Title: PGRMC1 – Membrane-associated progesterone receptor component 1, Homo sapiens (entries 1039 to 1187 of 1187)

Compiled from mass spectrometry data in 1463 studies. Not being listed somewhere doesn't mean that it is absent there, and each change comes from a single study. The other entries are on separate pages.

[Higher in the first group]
  M1 macrophages vs monocytes, in monocyte-derived myeloid cells from healthy human blood donors vs monocytes from healthy human blood donors: 2.4-fold (n=3)
  co-culture with neural progenitor cells vs spheroids alone, in human MCF-7 breast cancer cells FACS-sorted from 3D spheroids: 2.3-fold (n=4)
  tamoxifen-resistant (TAMR) vs parental, both serum-starved and unstimulated, in human MCF7 breast cancer cells: 1.9-fold (n=3)
  tamoxifen-resistant (TAMR) cells with 4-hydroxytamoxifen vs parental cells in normal medium, in human MCF7 breast cancer cells: 1.9-fold (n=3)
  cisplatin-resistant vs cisplatin-sensitive, in human MDA-MB-231 triple-negative breast cancer cells: 1.5-fold (n=3)
  CPYPP (10 µM, 24 h) vs untreated, in human MDA-MB-435 cells: 1.7-fold (n=2)
  formalin-fixed paraffin-embedded vs fresh frozen preservation, in WHO grade I meningioma tumour tissue from patients: 2-fold (n=8)
  3D neurosphere culture vs 2D monolayer culture, in iPSC-derived neural stem cells from human donors: 1.5-fold (n=5)
  vvDD-IL2 vaccinia virus infection vs mock, in human PANC-1 pancreatic carcinoma cells: 1.5-fold (n=4)
  acinar cell carcinoma vs normal, in formalin-fixed paraffin-embedded pancreas tissue from people: 2.4-fold (n=9)
  pancreatoblastoma vs normal, in formalin-fixed paraffin-embedded pancreas tissue from people: 2.1-fold (n=9)
  JWJ-01-306 (5 days) vs DMSO, in human pancreatic ductal adenocarcinoma cells: 1.9-fold (n=3)
  sotorasib plus JWJ-01-306 vs sotorasib alone (5 days), in human pancreatic ductal adenocarcinoma cells: 2.4-fold (n=3)
  5 uM brequinar (7 days) vs DMSO, in human PaTu-8902 pancreatic cancer cells: 1.3-fold (n=3)
  5 uM brequinar (24 h) vs DMSO, in human PaTu-8988T pancreatic cancer cells: 1.4-fold (n=3)
  PC3 prostate cancer cells vs benign RWPE-1 cells, both in MEM, in human PC3 prostate cancer cells vs human RWPE-1 benign prostate epithelial cells: 1.7-fold (n=3)
  palbociclib 6 days vs 2 days, in human RPE1 cells arrested in G1 with palbociclib: 1.3-fold (n=3)
  palbociclib alone (enlarged) vs palbociclib plus Torin1 for 6 days, in human RPE1 cells arrested in G1 with palbociclib: 1.6-fold (n=3)
  enlarged cells vs contact-inhibited cells, both in palbociclib for 6 days, in human RPE1 cells arrested in G1 with palbociclib: 1.3-fold (n=3)
  rosiglitazone vs DMSO (8 days), in in vitro differentiated human SGBS adipocytes: 1.9-fold (n=3)
  10 µM TBBPA vs DMSO (8 days), in in vitro differentiated human SGBS adipocytes: 2.7-fold (n=4)
  10 µM TBBPS vs DMSO (8 days), in in vitro differentiated human SGBS adipocytes: 2.9-fold (n=4)
  10 µM TCBPA vs DMSO (8 days), in in vitro differentiated human SGBS adipocytes: 1.6-fold (n=4)
  10 µM TCBPS vs DMSO (8 days), in in vitro differentiated human SGBS adipocytes: 1.7-fold (n=4)
  differentiated vs undifferentiated, wild type, in human SH-SY5Y neuroblastoma cells: 2-fold (n=3)
  differentiation for 10 days vs undifferentiated, wild type, in human SH-SY5Y neuroblastoma cells: 1.8-fold (n=3)
  DOT1L inhibitor plus EZH2 inhibitor vs DMSO, in human SU-DHL-6 diffuse large B cell lymphoma cells: 1.7-fold (n=4)
  FB23-2 (8 µM, 24 h) vs DMSO, in patient-derived SU-DIPGXIII diffuse midline glioma cells: 3-fold (n=3)
  chronic vs acute stimulation at day 8, in in vitro stimulated primary human T cells: 3.4-fold (n=3)
  20 nm ammonium gold nanoparticles (15 µg/mL, 24 h) vs untreated, in undifferentiated human THP-1 monocytic cells: 1.6-fold (n=3)
  TNF plus cycloheximide (4 h) vs before treatment, in culture supernatant of human THP-1 cells: quantified only in 4 h (n=4)
  DON vs untreated, in human U1 promonocytic cells latently infected with HIV-1: 1.4-fold (n=3)
  DON plus prostratin vs untreated, in human U1 promonocytic cells latently infected with HIV-1: 1.5-fold (n=3)
  temozolomide for 6 days vs untreated, in human U251 glioblastoma cells under continuous temozolomide treatment: 1.8-fold (n=5)
  DON vs untreated, in human U937 promonocytic cells: 1.4-fold (n=3)
  DON plus prostratin vs untreated, in human U937 promonocytic cells: 1.6-fold (n=3)
  TBXT-inhibiting DARPin D4 vs control DARPin E3_5, both with non-targeting sgRNA, in human UM-Chor1 chordoma cells expressing Cas9: 1.6-fold (n=3)
  TBXT-inhibiting DARPin D4 vs control DARPin E3_5, both with IGFBP3 knockout, in human UM-Chor1 chordoma cells expressing Cas9: 1.7-fold (n=3)
  CKD stage 5 vs healthy controls, in urine of adult people: 4-fold (n=6)
  CKD stage 5 vs CKD stage 1, in urine of adult people: 9.9-fold (n=9)

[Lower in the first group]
  ITM2B knockdown vs control, in migrasomes purified from human 786-O renal carcinoma cells: 1.5-fold (n=3)
  actinomycin D + nutlin-3a vs untreated, in human A549 lung carcinoma cells (lysate): 1.6-fold (n=3)
  BT-549 triple-negative breast cancer cells vs non-tumorigenic MCF-10A cells, in human BT-549 breast cancer cells vs human MCF-10A breast epithelial cells: 1.7-fold (n=9)
  hESC-macrophage engraftment vs no macrophages, day 3, in engineered cardiac microtissues from human embryonic stem cell-derived cardiomyocytes and fibroblasts: 1.6-fold (n=7)
  day 120 vs day 0 of differentiation, in human cerebral organoids derived from stem cells: 1.3-fold (n=4)
  CHIP knockout vs wild type, both with DMSO, in human cultured cell line: 1.8-fold (n=3)
  CHIP knockout vs wild type, both treated with 17-AAG, in human cultured cell line: 1.7-fold (n=3)
  Torin vs DMSO, in cultured human cells (FamC set): 1.5-fold (n=4)
  30 days of differentiation vs undifferentiated stem cells, in human neocortex-derived neuroepithelial stem cell cultures: 2-fold (n=3)
  60 days of differentiation vs undifferentiated stem cells, in human neocortex-derived neuroepithelial stem cell cultures: 2-fold (n=3)
  90 days of differentiation vs undifferentiated stem cells, in human neocortex-derived neuroepithelial stem cell cultures: 2.1-fold (n=3)
  120 days of differentiation vs undifferentiated stem cells, in human neocortex-derived neuroepithelial stem cell cultures: 1.7-fold (n=2)
  embryoid body differentiation vs undifferentiated stem cells, in embryoid bodies differentiated from human HS980 embryonic stem cells vs human HS980 embryonic stem cells: 1.4-fold (n=3)
  cerebral amyloid angiopathy vs non-demented controls (Braak 0-3), in frontal cortex tissue homogenates from human donors: 1.5-fold (n=5)
  ATP5F1B knockout vs wild type, in human HEK293 cells: 1.6-fold (n=3)
  ATPAF1, ATPAF2 and FMC1 triple knockout vs wild type, in mitoplasts from human HEK293 cells: 1.5-fold (n=2)
  NDUFS2 knockout vs wild type, in human HEK293T cells: 1.6-fold (n=3)
  ATP5PD knockout vs wild type, in human HEK293T cells: 1.6-fold (n=3)
  AIFM1 knockout vs wild type, in AIFM1 complex size-exclusion fractions (100-200 kDa) of lysates from human HEK293T cells: 1.9-fold (n=4)
  day 12 of hepatogenic differentiation vs day 0 undifferentiated, in human induced pluripotent stem cells undergoing hepatogenic differentiation: 1.7-fold (n=4)
  Ngn2-induced neurons (18 days) vs hiPSCs, in human hiPSC-derived Ngn2-induced neurons vs human hiPSCs: 1.7-fold (n=2)
  aneurysm tissue without thrombus vs control aorta, in infrarenal abdominal aorta tissue from human adults: 2.5-fold (n=5)
  day 60 vs day 5 of maturation, cTnC D65A mutant, in human iPSC-derived cardiomyocytes: 10-fold (n=3)
  iPSC-derived endothelial cells (day 21) vs undifferentiated iPSCs, in human iPSC-derived endothelial cells vs human induced pluripotent stem cells: 2.6-fold (n=3)
  chronic BRAF-inhibitor resistant vs parental, both DMSO-treated, in human K029A melanoma cells: 1.3-fold (n=3)
  chromophobe renal cell carcinoma tumour vs adjacent healthy kidney tissue, in adjacent non-tumour kidney tissue from patients with chromophobe renal cell carcinoma: 1.8-fold (n=10)
  polyomavirus BK nephropathy vs stable graft function control, in formalin-fixed paraffin-embedded kidney transplant biopsies from patients: 3.5-fold (n=5, technical repeats)
  aortic valve stenosis vs mitral valve regurgitation, in left ventricular myocardial tissue of human adults: 1.8-fold (n=17)
  lymphocyte-rich hepatocellular carcinoma vs adjacent normal tissue, in formalin-fixed paraffin-embedded liver tissue from patients with hepatocellular carcinoma: 2-fold (n=13)
  severe alcohol-related hepatitis vs healthy liver, in RIPA-soluble protein fraction of human liver tissue: 2.2-fold (n=11)
  severe alcohol-related hepatitis vs alcohol-related cirrhosis, in RIPA-soluble protein fraction of human liver tissue: 1.7-fold (n=12)
  severe alcohol-related hepatitis vs healthy liver, in RIPA-insoluble protein fraction of human liver tissue: 2.7-fold (n=11)
  fibrotic uninvolved airways vs non-fibrotic control airways, in airway cells laser-microdissected from human lung tissue sections: 1.6-fold (n=6)
  fibrotic honeycomb airways vs non-fibrotic control airways, in airway cells laser-microdissected from human lung tissue sections: 1.9-fold (n=6)
  NEDD4 siRNA knockdown vs control siRNA, in human MDA-MB-231 breast cancer cells: 1.5-fold (n=3)
  MDA-MB-231 triple-negative breast cancer cells vs non-tumorigenic MCF-10A cells, in human MDA-MB-231 breast cancer cells vs human MCF-10A breast epithelial cells: 1.7-fold (n=9)
  DNMT3L knockout vs wild type, in chromatin-enriched fraction of human H9 naive pluripotent stem cells: 1.7-fold (n=3)
  neural progenitor cells vs pluripotent stem cells, in neural progenitor cells differentiated from human induced pluripotent stem cells vs human induced pluripotent stem cells: 2-fold (n=6)
  48 h after enzymatic dissociation vs undissociated monolayer, in human induced pluripotent stem cell-derived retinal pigment epithelium monolayers: 1.3-fold (n=3)
  heterozygous USP7 knockout vs wild type, undifferentiated, in human SH-SY5Y neuroblastoma cells: 1.5-fold (n=3)
  PIK3R2 siRNA vs nonspecific siRNA, in human SKOV3 ovarian cancer cells: 1.6-fold (n=3)
  periprosthetic joint infection vs non-infectious arthroplasty failure, in sonicate fluid from arthroplasty components removed at revision surgery from people: 3.1-fold (n=24)
  4 days vs 0 min of differentiation, in human pluripotent stem cells differentiating into cerebral organoids: 1.4-fold (n=4)

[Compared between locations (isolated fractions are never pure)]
  embryonal carcinoma cells vs foreskin fibroblasts, in Homo sapiens: 3.6-fold lower (n=3)
  adipocyte-fraction EVs vs stromal vascular fraction EVs, in Homo sapiens extracellular vesicles: 7.2-fold higher (n=11)
  primary adipocytes vs stromal vascular fraction, in Homo sapiens: 2.5-fold higher (n=7)
  anion exchange early peak vs protein extract, in guanidine-HCl extracts of thoracic aortic aneurysm tissue from patients: 9.5-fold higher (n=3)
  anion exchange late peak vs early peak, in guanidine-HCl extracts of thoracic aortic aneurysm tissue from patients: 2.4-fold lower (n=3)
  heparin cation exchange peak vs protein extract, in guanidine-HCl extracts of thoracic aortic aneurysm tissue from patients: 6.9-fold lower (n=4)
  density fraction 4 (endo-lysosomal-enriched EVs) vs fraction 1 (plasma membrane-enriched EVs), in extracellular vesicles isolated by density gradient from postmortem brain tissue of individuals with Alzheimer's disease: 3-fold higher (n=8)
  density fraction 8 vs fraction 1, in extracellular vesicles isolated by density gradient from postmortem brain tissue of individuals with Alzheimer's disease: 2.1-fold higher (n=5)
  immune-enriched vs tumor-enriched cellular neighborhood, in archival FFPE triple-negative breast cancer tissue, laser-microdissected cellular neighborhoods: 3.1-fold lower (n=4)
  membrane/organelle fraction vs cytosol, resting cells, in Homo sapiens CD4+ T cells: 2.7-fold higher (n=3)
  isolated cerebral vessels vs bulk cortical tissue, in cortical brain tissue of healthy adult humans: 1.9-fold higher (n=4)
  nucleus vs cytoplasm in mock-infected cells, in Homo sapiens cultured cells: 4.2-fold lower (n=4)
  cultured fibroblasts vs cultured keratinocytes, in Homo sapiens: 2.6-fold higher (n=5)
  embryonic stem cells vs foreskin fibroblasts, in Homo sapiens: 2.9-fold lower (n=3)
  fibroblasts vs embryonic stem cells, in Homo sapiens: 1.6-fold higher (n=3)
  foreskin fibroblasts vs HS980 embryonic stem cells, in Homo sapiens: 1.9-fold lower (n=3)
  nuclear vs cytoplasmic fraction, mock-infected, in Homo sapiens foreskin fibroblasts: 3.7-fold lower (n=3)
  nuclear fraction vs cytoplasmic fraction, in Homo sapiens HEK293F cells: 2.3-fold lower (n=4)
  microsomes vs cell lysate, in human HEK293T cells expressing cleavable epitope-tagged REEP5: 2.1-fold higher (n=3)
  microsomes vs cell lysate, in human HEK293T cells expressing cleavable epitope-tagged SEC61b: 2.2-fold higher (n=3)
  hepatic stellate cells vs hepatocytes, in Homo sapiens: 12-fold lower (n=3)
  HT-29 cells vs iPSCs, in Homo sapiens: 1.6-fold lower (n=3)
  Huh-7 Lunet hepatoma cells vs HEK293 cells, in Homo sapiens: 1.7-fold lower (n=4)
  HUVECs vs iPSCs, in Homo sapiens: 4.9-fold lower (n=3)
  100,000 g pellet vs 10,000 g pellet, in extracellular vesicles from conditioned medium of human Jurkat cells: 1.7-fold lower (n=3)
  KURAMOCHI vs CAOV3 cells, in Homo sapiens: 2.8-fold lower (n=6)
  liver sinusoidal endothelial cells vs hepatocytes, in Homo sapiens: 39-fold lower (n=3)
  MoVes vs small EVs, in extracellular vesicles from human MDA-MB-231 breast cancer cells: 28-fold higher (n=3)
  extracellular vesicle fraction vs soluble factor fraction, in serum-free conditioned medium of human MRC5 lung fibroblasts: 5.5-fold higher (n=5)
  nucleus vs cytosol, in human neural stem cells: 1.8-fold higher (n=4)
  stroma vs tumor epithelium, in Homo sapiens: 1.5-fold lower (n=15)
  PC3 vs 22RV1 cells, both vehicle controls in full medium, in Homo sapiens: 1.6-fold lower (n=2)
  large EVs vs small EVs, both from non-demented controls, in Homo sapiens prefrontal cortex: 4.4-fold lower (n=3, technical repeats)
  RKO cells vs iPSCs, in Homo sapiens: 2-fold lower (n=3)
  SCC-25 cells vs HSC-6 cells, in Homo sapiens: 1.8-fold lower (n=3)
  small extracellular vesicles vs cell lysate, in human SW480 colorectal cancer cells: 2.5-fold lower (n=3)
  large extracellular vesicles vs cell lysate, in human SW480 colorectal cancer cells: 2-fold lower (n=3)
  large extracellular vesicles vs cell lysate, in human SW620 colorectal cancer cells: 2.6-fold lower (n=3)
  fibroblast-like synoviocytes vs mesenchymal stromal cells, in Homo sapiens: 1.8-fold higher (n=5)
  extruded nanovesicles vs whole cell lysate, in Homo sapiens trophectoderm stem cells: 3.5-fold higher (n=5)
  whole adipose tissue vs stromal vascular fraction, in Homo sapiens: 1.8-fold higher (n=7)

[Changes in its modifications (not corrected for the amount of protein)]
  S181 phosphorylation (O00264): activation for 6 h vs unstimulated, in human Jurkat T cells: 2.3-fold lower (n=3)
  S181 phosphorylation (O00264): tamoxifen-resistant (TAMR) vs parental, both serum-starved and unstimulated, in human MCF7 breast cancer cells: 2.6-fold higher (n=3)
  S181 phosphorylation (O00264): USP7 inhibitor (2 h) vs untreated, in human retinal pigment epithelial cells: 1.5-fold lower (n=3)
  S181 phosphorylation (O00264): USP7 inhibitor (4 h) vs untreated, in human retinal pigment epithelial cells: 1.9-fold lower (n=2)
  S181 phosphorylation (O00264): okadaic acid vs untreated, in human retinal pigment epithelial cells: 1.5-fold lower (n=3)
  S181 phosphorylation (O00264): differentiated adipocytes (solvent) vs preadipocytes, in differentiated human SGBS adipocytes at day 12 vs human SGBS preadipocytes: 3.2-fold higher (n=4)
  S181 phosphorylation (O00264): 4 days vs 0 min of differentiation, in human pluripotent stem cells differentiating into cerebral organoids: 1.3-fold lower (n=4)
  S181 phosphorylation (O00264): LB-100 (4 µM, 12 h) vs untreated, in human SW-480 colorectal adenocarcinoma cells: 1.6-fold lower (n=4)
  S190 phosphorylation (O00264): vvDD-IL2 vaccinia virus infection vs mock, in human PANC-1 pancreatic carcinoma cells: 2.5-fold higher (n=4)
  S190 phosphorylation (O00264): 2 µM rosiglitazone vs solvent control, in differentiated human SGBS adipocytes at day 12: 3.2-fold higher (n=4)
  S54 phosphorylation (O00264): 10% serum (10 min) vs untreated, in human cardiac myocytes (HCM) in culture: 13-fold lower (n=4)
  S54 phosphorylation (O00264): 2 µM rosiglitazone vs solvent control, in differentiated human SGBS adipocytes at day 12: 2.3-fold higher (n=4)
  S57 phosphorylation (O00264): hypoxia and glucose deprivation vs normoxia and glucose-replete, in human 5637 bladder cancer cells: 1.7-fold higher (n=3)
  S57 phosphorylation (O00264): CRP-XL (10 µg/ml, 5 min) vs resting, in washed blood platelets from healthy adult volunteers: 1.3-fold lower (n=5)
  S57 phosphorylation (O00264): activation for 6 h vs unstimulated, in human Jurkat T cells: 1.9-fold lower (n=3)
  S57 phosphorylation (O00264): long-term estrogen-deprived (LTED) vs parental, both serum-starved and unstimulated, in human MCF7 breast cancer cells: 2.4-fold higher (n=3)
  S57 phosphorylation (O00264): MRTX1257 (24 h) vs DMSO, in human MIA PaCa-2 pancreatic cancer cells: 1.5-fold higher (n=4)
  S57 phosphorylation (O00264): USP7 inhibitor (4 h) vs untreated, in human retinal pigment epithelial cells: 1.4-fold lower (n=2)
  S57 phosphorylation (O00264): DYRK1A(WT)-SFB overexpression vs parental, in human RPE-1 retinal pigment epithelial cells: 1.5-fold higher (n=4)
  S57 phosphorylation (O00264): kinase-dead DYRK1A(K188R)-SFB vs wild-type DYRK1A-SFB overexpression, in human RPE-1 retinal pigment epithelial cells: 1.4-fold lower (n=4)
  S57 phosphorylation (O00264): 2 µM rosiglitazone vs solvent control, in differentiated human SGBS adipocytes at day 12: 2.8-fold higher (n=4)
  S57 phosphorylation (O00264): differentiated adipocytes (solvent) vs preadipocytes, in differentiated human SGBS adipocytes at day 12 vs human SGBS preadipocytes: 2.4-fold higher (n=4)
  S57 phosphorylation (O00264): SCF (8 min) vs untreated, in human skin-derived mast cells cultured from skin: 1.9-fold higher (n=3)
  S57 phosphorylation (O00264): SCF (8 min) vs untreated, in human skin-derived mast cells cultured from foreskin tissue: 1.9-fold higher (n=3)
  S57 phosphorylation (O00264): MRTX1257 (72 h) vs DMSO, in human SW837 colorectal cancer cells: 1.4-fold lower (n=4)